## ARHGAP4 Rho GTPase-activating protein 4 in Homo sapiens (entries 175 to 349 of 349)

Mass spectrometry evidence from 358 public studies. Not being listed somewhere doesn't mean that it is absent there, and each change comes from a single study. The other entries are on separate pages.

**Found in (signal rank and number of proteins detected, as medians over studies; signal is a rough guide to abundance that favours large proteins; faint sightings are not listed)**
- lentoid bodies: rank 3300 of 8700 (1 study)
- H460 cells: rank 2800 of 6500 (1 study)
- circulating osteoprogenitor cells: rank 1900 of 2900 (1 study)
- pancreatic tumor: rank 3200 of 8200 (2 studies, 2900 to 3500)
- HSB-2 cells: rank 2000 of 3300 (1 study)
- skin mast cells: rank 1900 of 2900 (1 study)
- craniopharyngioma: rank 2600 of 5300 (1 study)
- blood: rank 2100 of 3400 (1 study)
- SW620 cells: rank 3000 of 6800 (3 studies, 2100 to 3400)
- RCC4 cells: rank 2900 of 6300 (1 study)
- PEER cells: rank 2200 of 3400 (1 study)
- LOUCY cells: rank 2300 of 3600 (1 study)
- Panc-1 cells: rank 3000 of 6600 (5 studies, 1700 to 3400)
- monocyte-derived mature dendritic cells (Homo sapiens with Human alphaherpesvirus 1): rank 2300 of 3900 (1 study)
- 2-cell embryo: rank 2900 of 6100 (1 study)
- breast: rank 3100 of 6600 (2 studies)
- cancer cell lines: rank 3100 of 6600 (1 study)
- mesenchymal stem cells: rank 3300 of 7500 (1 study)
- mature monocyte-derived dendritic cells (Homo sapiens with human herpesvirus 1): rank 2400 of 3800 (1 study)
- tumor-associated macrophages: rank 2600 of 4700 (2 studies, 1400 to 3900)
- colon cancer cells: rank 3100 of 6100 (1 study)
- pancreatic stroma: rank 2900 of 5300 (1 study)
- MKL-1 cells (Homo sapiens with Merkel cell polyomavirus): rank 2500 of 3900 (1 study)
- kidney cortex: rank 2400 of 3600 (2 studies, 430 to 4300)
- Capan-2 cells: rank 2800 of 4900 (1 study)
- colorectal tumor: rank 3400 of 7000 (2 studies, 2700 to 4100)
- embryoid bodies: rank 4000 of 9500 (1 study)
- liver: rank 3400 of 7000 (3 studies, 2700 to 3900)
- synovial membrane: rank 3500 of 7000 (1 study)
- pancreatic neuroendocrine neoplasm: rank 3600 of 7000 (1 study)
- HCT116 cells: rank 3600 of 6700 (15 studies, middle half 3300 to 4100)
- tumor: rank 3400 of 6200 (1 study)
- HT-1080 cells: rank 4000 of 8200 (1 study)
- WaGa cells (Homo sapiens with Merkel cell polyomavirus): rank 2800 of 4200 (1 study)
- metastatic pancreatic ductal adenocarcinoma tumor: rank 3700 of 7000 (1 study)
- GP2d cells: rank 3600 of 6700 (1 study)
- colorectal adenoma: rank 3200 of 5200 (2 studies, 3100 to 3400)
- ovarian tumor: rank 3800 of 7300 (3 studies, 2000 to 4400)
- T47D cells: rank 3400 of 5700 (2 studies, 2900 to 3900)
- skin: rank 3300 of 5400 (1 study)
- germinal vesicle oocytes: rank 3500 of 6000 (1 study)
- jejunal mucosa: rank 3800 of 6400 (1 study)
- A375 cells: rank 4100 of 7400 (6 studies, 2900 to 4900)
- A375R cells: rank 3600 of 5600 (1 study)
- LS174T cells: rank 3700 of 6000 (1 study)
- blastocyst: rank 3700 of 5800 (1 study)
- colorectal cancer organoids: rank 3900 of 6200 (1 study)
- embryonic stem cells: rank 4200 of 7200 (3 studies, 3600 to 5300)
- EA.hy926 cells: rank 4400 of 7900 (2 studies, 4200 to 4600)
- HUVEC: rank 4400 of 7700 (2 studies, 3500 to 5300)
- induced pluripotent stem cells: rank 4500 of 8000 (7 studies, 2900 to 5500)
- Huh7 cells: rank 4900 of 9000 (2 studies, 3900 to 5900)
- NCI-H2030 cells: rank 4100 of 6200 (1 study)
- iPSC-derived cardiomyocytes: rank 5500 of 11000 (1 study)
- kidney tubulointerstitium: rank 4400 of 6800 (1 study)
- adrenal gland: rank 4400 of 6900 (2 studies, 4000 to 4800)
- kidney tubular epithelial cells: rank 5200 of 9200 (1 study)
- KM12SM cells: rank 4500 of 6700 (1 study)
- HEK293 cells: rank 5800 of 11000 (1 study)
- MDA-MB-231 cells: rank 5500 of 9400 (1 study)
- iPSC-derived endothelial cells: rank 4700 of 6700 (1 study)
- 1321N1 cells: rank 6900 of 11000 (1 study)
- MDA-MB-468 cells: rank 7000 of 11000 (1 study)

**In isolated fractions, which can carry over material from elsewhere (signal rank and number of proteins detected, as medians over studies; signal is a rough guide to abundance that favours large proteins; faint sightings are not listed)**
- KE-37 cells, centrosomes: rank 420 of 3000 (1 study)
- HL-60 cells, nucleus: rank 360 of 1900 (1 study)
- neutrophils, cytosol: rank 370 of 1500 (1 study)
- plasma cells, cell surface: rank 590 of 3500 (1 study)
- RPMI 8226 cells, cell surface: rank 770 of 3400 (1 study)
- BEL-1 cells, cell surface: rank 680 of 2300 (1 study)
- Jurkat cells, extracellular vesicles: rank 1200 of 4600 (1 study)

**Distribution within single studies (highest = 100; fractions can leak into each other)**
- haematopoietic and lymphoid cancer cell lines 100, autonomic ganglia cancer cell lines 32, lung cancer cell lines 29, large intestine cancer cell lines 29, down to pleura cancer cell lines 9
- T47D cells 100, HCC1419 cells 46, MDA-MB-157 cells 43, BT-20 cells 40, down to MCF7 cells 31
- Kupffer cells 100, liver sinusoidal endothelial cells 1
- induced pluripotent stem cells 100, RKO cells 10, HT-29 cells 9
- BEL-1 cells cell surface 100, SEM cells cell surface 94, KOPN-8 cells cell surface 44, BV-173 cells cell surface 31, down to REH cells cell surface 5
- MV4-11 cells 100, ML-2 cells 77, OCI-AML2 cells 73, MM1 cells 66, down to NB4 cells 2
- Kasumi-10 cells 100, ALL-PO cells 64, COG-LL-355h cells 60, TALL-104 cells 51, down to COG-LL-394h cells 12
- COR-L24 cells 100, TT cells 78
- Jurkat cells 100, K562 cells 89, NCI-H2030 cells 54
- PANC-1 cells 100, HPAC cells 3, AsPC-1 cells 2, Panc 10.05 cells 2, down to MIA PaCa-2 cells 1
- Jurkat cells 100, GAMG cells 1, K562 cells 1, HepG2 cells 1, down to HEK293 cells 1
- fractions of blood plasma: extracellular vesicles 100
- OVSAHO cells 100, CaOV3 cells 88, IGROV1 cells 22
- MOLM-16 cells 100, NOMO-1 cells 86, K562 cells 28

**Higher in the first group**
- doxycycline-induced EWSR1-ERG knockdown vs untreated [human CHLA-25 Ewing sarcoma cells with doxycycline-inducible EWSR1-ERG shRNA]: 1.5x (n=3)
- colorectal adenocarcinoma vs matched benign colonic mucosa [colorectal adenocarcinoma tissue of colorectal cancer patients vs colonic mucosa of colorectal cancer patients]: 1.7x (n=15)
- DAP5 shRNA knockdown vs non-targeting shRNA [human H9 embryonic stem cells grown on Matrigel after passage on mouse feeder fibroblasts]: 2.3x (n=4)
- iPSC 201B7 vs parental dermal fibroblasts [human induced pluripotent stem cells 201B7 vs human dermal fibroblasts HDF1388 in culture]: quantified only in iPSC (n=3)
- Crohn's disease vs healthy control [intestinal biopsies (ileum or colon) from newly diagnosed, treatment-naive patients and healthy controls]: 1.6x (n=67)
- chronic BRAF-inhibitor resistant vs parental, both DMSO-treated [human K029A melanoma cells]: 6x (n=3)
- hepatocellular carcinoma tumor vs adjacent non-tumor tissue [liver tissue from patients with hepatocellular carcinoma]: 2x (n=124)
- lymphocyte-rich hepatocellular carcinoma vs adjacent normal tissue [formalin-fixed paraffin-embedded liver tissue from patients with hepatocellular carcinoma]: 5.8x (n=13)
- LPS (100 ng/ml, 4 h) vs unstimulated [CD14+ monocytes purified from human peripheral blood and cultured 4 h in RPMI with 5% FCS]: 3.1x (n=5)
- M2a (M-CSF, then IL-4 and IL-13) vs M1 (GM-CSF, then LPS and IFN-γ) [primary human monocyte-derived macrophages differentiated in vitro from blood CD14+ monocytes]: 4.4x (n=4)
- M2c (M-CSF, then IL-10) vs M1 (GM-CSF, then LPS and IFN-γ) [primary human monocyte-derived macrophages differentiated in vitro from blood CD14+ monocytes]: 5.2x (n=4)
- doxycycline-induced EWSR1-FLI1 knockdown vs untreated [human POE Ewing sarcoma cells with doxycycline-inducible EWSR1-FLI1 shRNA]: 1.8x (n=3)
- periprosthetic joint infection vs non-infectious arthroplasty failure [sonicate fluid from arthroplasty components removed at revision surgery from people]: 4.8x (n=24)
- SW620 vs SW480 cells [human SW620 colorectal adenocarcinoma cells vs human SW480 colorectal adenocarcinoma cells]: 1.6x (n=3)

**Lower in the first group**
- CR-1-31-B (10 nM, 36 h) vs DMSO [human A375 melanoma cells]: 2.1x (n=4)
- CR-1-31-B (10 nM, 36 h) vs DMSO [BRAF-inhibitor-resistant human A375R melanoma cells selected with PLX4032]: 2.1x (n=4)
- EBV infection (2 days) vs uninfected [primary B cells isolated from human peripheral blood and cultured]: 1.7x (n=3)
- EBV infection (4 days) vs uninfected [primary B cells isolated from human peripheral blood and cultured]: 2.6x (n=3)
- EBV infection (7 days) vs uninfected [primary B cells isolated from human peripheral blood and cultured]: 3x (n=3)
- EBV infection (14 days) vs uninfected [primary B cells isolated from human peripheral blood and cultured]: 3.2x (n=3)
- EBV infection (28 days) vs uninfected [primary B cells isolated from human peripheral blood and cultured]: 3.3x (n=3)
- ARDS vs healthy control [sorted CD14++CD16- classical blood monocytes of adults]: 1.6x (n=4)
- 96 h after BCR stimulation vs before stimulation [primary chronic lymphocytic leukemia B cells from peripheral blood of patients, cultured ex vivo]: 1.8x (n=6)
- cortical organoids (IDMA medium) vs undifferentiated iPSCs [10-week cortical organoids differentiated from human induced pluripotent stem cells vs human induced pluripotent stem cells (UCLiOO017-A-1 line)]: quantified only in iPSC (n=3)
- embryoid bodies vs iPSCs [embryoid bodies differentiated from human hi12 iPSCs vs human hi12 induced pluripotent stem cells]: 2.6x (n=3)
- embryoid body differentiation vs undifferentiated stem cells [embryoid bodies differentiated from human HS980 embryonic stem cells vs human HS980 embryonic stem cells]: 1.4x (n=3)
- BRG1 knockout after 8 months vs early time point [human HCT116 colorectal cancer cells]: 1.3x (n=2)
- CSC-enriched spheroids in serum-free 3D culture vs adherent parental cells in serum-containing medium [human HCT116 colorectal cancer cells]: 2.6x (n=3)
- Ngn2-induced neurons (18 days) vs hiPSCs [human hiPSC-derived Ngn2-induced neurons vs human hiPSCs]: 25x (n=2)
- day 1 vs day 0 of neuronal differentiation [H9 human embryonic stem cells differentiating into induced neurons by NGN2 induction]: 1.7x (n=2)
- day 2 vs day 0 of neuronal differentiation [H9 human embryonic stem cells differentiating into induced neurons by NGN2 induction]: 2.5x (n=2)
- day 4 vs day 0 of neuronal differentiation [H9 human embryonic stem cells differentiating into induced neurons by NGN2 induction]: 3.7x (n=2)
- day 6 vs day 0 of neuronal differentiation [H9 human embryonic stem cells differentiating into induced neurons by NGN2 induction]: 5.5x (n=2); this study has 3 more such comparisons
- day 17 of differentiation vs day 0 [human induced pluripotent stem cells differentiated into keratinocytes in culture]: 3.6x (n=5)
- day 3 of neuronal differentiation vs undifferentiated iPSCs [human KOLF2.1J iPSCs differentiated into neurons in culture]: 2.2x (n=5)
- day 14 of neuronal differentiation vs undifferentiated iPSCs [human KOLF2.1J iPSCs differentiated into neurons in culture]: quantified only in day 0 (n=5)
- day 21 of neuronal differentiation vs undifferentiated iPSCs [human KOLF2.1J iPSCs differentiated into neurons in culture]: quantified only in day 0 (n=5)
- day 28 of neuronal differentiation vs undifferentiated iPSCs [human KOLF2.1J iPSCs differentiated into neurons in culture]: quantified only in day 0 (n=5)
- day 7 of differentiation vs day 0 iPSCs [human Ff-I01 iPSCs differentiated into hepatocyte-like cells in 2D culture]: 2.2x (n=3)
- day 9 of differentiation vs day 0 iPSCs [human Ff-I01 iPSCs differentiated into hepatocyte-like cells in 2D culture]: 2.2x (n=3)
- day 11 of differentiation vs day 0 iPSCs [human Ff-I01 iPSCs differentiated into hepatocyte-like cells in 2D culture]: 2.8x (n=3)
- day 13 of differentiation vs day 0 iPSCs [human Ff-I01 iPSCs differentiated into hepatocyte-like cells in 2D culture]: 3.9x (n=3); this study has 2 more such comparisons
- imatinib-resistant ImR vs parental K562, both drug-free [human K562 chronic myeloid leukemia cells and their imatinib-resistant derivative ImR]: 1.8x (n=4)
- hepatocellular carcinoma vs intrahepatic cholangiocarcinoma on normal liver [fresh-frozen tumour tissue from patients with liver or bile duct cancers]: 9.4x (n=6)
- M1 macrophages vs monocytes [monocyte-derived myeloid cells from healthy human blood donors vs monocytes from healthy human blood donors]: 2.5x (n=3)
- M2 macrophages vs monocytes [monocyte-derived myeloid cells from healthy human blood donors vs monocytes from healthy human blood donors]: 2.1x (n=3)
- 100 nM crenolanib vs DMSO control [extracellular vesicles secreted by human MOLM-14 acute myeloid leukemia cells]: 1.9x (n=3)
- 10 nM crenolanib plus 50 nM HPI-1 vs DMSO control [extracellular vesicles secreted by human MOLM-14 acute myeloid leukemia cells]: 1.6x (n=3)
- M1 polarization (LPS + IFN-gamma) vs M2 polarization (IL-4 + IL-13) [in vitro polarized macrophages derived from blood monocytes of healthy donors]: 1.8x (n=3)
- ELX/TEZ/IVA treatment vs baseline before treatment [sputum of people with cystic fibrosis]: 1.6x (n=23)
- chronic vs acute stimulation at day 6 [in vitro stimulated primary human T cells]: 1.9x (n=3)
- chronic vs acute stimulation at day 8 [in vitro stimulated primary human T cells]: 2.2x (n=3)
- PMA-differentiated M0 macrophages vs undifferentiated THP-1 monocytes [PMA-differentiated human THP-1 macrophages vs human THP-1 cells]: 1.5x (n=3)
- 2% DMSO vs N2B27 medium without DMSO [human naive pluripotent stem cells differentiated in 2D culture toward trophectoderm]: 2.4x

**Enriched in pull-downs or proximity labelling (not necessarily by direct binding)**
- StcE E447D pull-down vs unenriched lysate [StcE E447D mucin pull-downs from human Capan-2 pancreatic cancer cell lysate vs human Capan-2 pancreatic cancer cell lysate]: 14x (n=3)
- anti-USP15 IP vs IgG IP, both after mitomycin C [immunoprecipitates from human MV4-11 acute myeloid leukemia cells]: 2.4x (n=3)
- poly(I:C) vs poly(C) [nucleic acid affinity pull-downs from lysates of human THP-1 cells]: quantified only in poly(I:C) (n=4)
- CDK11 pull-down vs rabbit IgG, OTS964-treated cells [pull-downs from nuclear and chromatin lysates of human THP-1 cells]: quantified only in CDK11 OTS964 (n=3)

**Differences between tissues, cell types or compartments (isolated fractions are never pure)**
- immune-enriched vs tumor-enriched cellular neighborhood [archival FFPE triple-negative breast cancer tissue, laser-microdissected cellular neighborhoods]: 11x higher (n=4)
- nucleus vs cytosol, resting cells [Homo sapiens CD4+ T cells]: 4.3x lower (n=3)
- membrane/organelle fraction vs cytosol, resting cells [Homo sapiens CD4+ T cells]: 3.3x lower (n=3)
- HT-29 cells vs iPSCs [Homo sapiens]: 11x lower (n=3)
- 30,000 g pellet vs 10,000 g pellet [extracellular vesicles from conditioned medium of human Jurkat cells]: 1.7x higher (n=3)
- 100,000 g pellet vs 10,000 g pellet [extracellular vesicles from conditioned medium of human Jurkat cells]: 2.9x higher (n=3)
- low-density vs normal-density neutrophils, both from G-CSF-treated donors [Homo sapiens]: 1.8x lower (n=6)
- RKO cells vs iPSCs [Homo sapiens]: 9.8x lower (n=3)
- whole adipose tissue vs stromal vascular fraction [Homo sapiens]: 3.2x lower (n=7)

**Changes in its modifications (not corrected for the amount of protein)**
- S419 phosphorylation (P98171): vvDD-IL2 vaccinia virus infection vs mock [human PANC-1 pancreatic carcinoma cells]: 1.4x lower (n=4)
- S419 phosphorylation (P98171): 4 days vs 0 min of differentiation [human pluripotent stem cells differentiating into cerebral organoids]: 1.9x lower (n=4)
- S419 phosphorylation (P98171): 8 days vs 0 min of differentiation [human pluripotent stem cells differentiating into cerebral organoids]: 2.9x lower (n=4)
- S860 phosphorylation (P98171): SCF (30 min) vs untreated [human skin-derived mast cells cultured from skin]: quantified only in SCF 30 min (n=3)
- S860 phosphorylation (P98171): SCF (30 min) vs untreated [human skin-derived mast cells cultured from foreskin tissue]: quantified only in SCF 30 min (n=3)
- S860 phosphorylation (P98171): LB-100 (4 µM, 12 h) vs untreated [human SW-480 colorectal adenocarcinoma cells]: 1.7x higher (n=4)
- S860 phosphorylation (P98171): lipid-tethered Siglec-9 glycopolypeptide vs vehicle, both with LPS for 5 min [CMAS knockout THP-1 macrophages stimulated with LPS]: 1.6x higher (n=3)
- S901 phosphorylation (P98171): CRP-XL (10 µg/ml, 5 min) vs resting [washed blood platelets from healthy adult volunteers]: 3.7x lower (n=5)
- S906 phosphorylation (P98171): activation for 6 h vs unstimulated [human Jurkat T cells]: 2.4x higher (n=3)
- S906 phosphorylation (P98171): 10% serum (10 min) vs untreated [human ML-1 cells]: 1.9x lower (n=4)
- S906 phosphorylation (P98171): z-VAD-FMK added to carfilzomib vs carfilzomib alone [human MM.1S multiple myeloma cells]: 2.3x lower (n=3)
- S906 phosphorylation (P98171): SCF (30 min) vs untreated [human skin-derived mast cells cultured from skin]: 19x lower (n=3)
- S906 phosphorylation (P98171): SCF (30 min) vs untreated [human skin-derived mast cells cultured from foreskin tissue]: 19x lower (n=3)
- S906 phosphorylation (P98171): lipid-tethered Siglec-9 glycopolypeptide vs vehicle, both with LPS for 5 min [CMAS knockout THP-1 macrophages stimulated with LPS]: 1.3x lower (n=3)
- S930 phosphorylation (P98171): CRP-XL (10 µg/ml, 5 min) vs resting [washed blood platelets from healthy adult volunteers]: 1.8x higher (n=5)
- S930 phosphorylation (P98171): glucagon vs vehicle [human hepatocellular carcinoma cells, phosphopeptide-enriched]: 2.3x lower (n=4)
- S930 phosphorylation (P98171): z-VAD-FMK added to carfilzomib vs carfilzomib alone [human MM.1S multiple myeloma cells]: 3.6x higher (n=3)
- S930 phosphorylation (P98171): SCF (8 min) vs untreated [human skin-derived mast cells cultured from skin]: 1.8x higher (n=3)
- S930 phosphorylation (P98171): SCF (8 min) vs untreated [human skin-derived mast cells cultured from foreskin tissue]: 1.8x higher (n=3)
- S930 phosphorylation (P98171): LB-100 (4 µM, 12 h) vs untreated [human SW-480 colorectal adenocarcinoma cells]: 1.8x higher (n=4)
- S930 phosphorylation (P98171): lipid-tethered Siglec-9 glycopolypeptide vs vehicle, both with LPS for 5 min [CMAS knockout THP-1 macrophages stimulated with LPS]: 1.4x higher (n=3)
- T897 phosphorylation (P98171): 4 days vs 0 min of differentiation [human pluripotent stem cells differentiating into cerebral organoids]: 2.3x lower (n=4)
- T897 phosphorylation (P98171): 8 days vs 0 min of differentiation [human pluripotent stem cells differentiating into cerebral organoids]: 2.2x lower (n=4)
- Y483 phosphotyrosine (P98171): pirtobrutinib vs DMSO in wild-type BTK cells [human TMD8 lymphoma cells expressing BTK]: 1.7x lower (n=2)